## PE 39:5

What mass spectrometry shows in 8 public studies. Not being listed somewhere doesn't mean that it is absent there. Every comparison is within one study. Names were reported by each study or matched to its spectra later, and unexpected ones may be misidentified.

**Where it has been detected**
- skeletal muscle (Mus musculus) — 2 studies
- GSC 8-11 cells (Homo sapiens) — 1 study
- frontal cortex (Homo sapiens) — 1 study
- epididymal adipose tissue (Mus musculus) — 1 study
- liver (Mus musculus) — 1 study
- kidney (Mus musculus) — 1 study
- mPDAC1 cells (Mus musculus) — 1 study
- pancreatic cancer cells (Mus musculus) — 1 study

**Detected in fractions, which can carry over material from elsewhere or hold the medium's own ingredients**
- frontal cortex, extracellular vesicles (Homo sapiens) — 1 study
- gastrocnemius muscle, mitochondria (Rattus norvegicus) — 1 study

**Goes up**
- KrasG12D; Trp53-null mouse pancreatic ductal adenocarcinoma cells (mPDAC1) cultured in RPMI-1640 | lipid-depleted vs lipid-replete serum, in RPMI | 1.9-fold (n=3)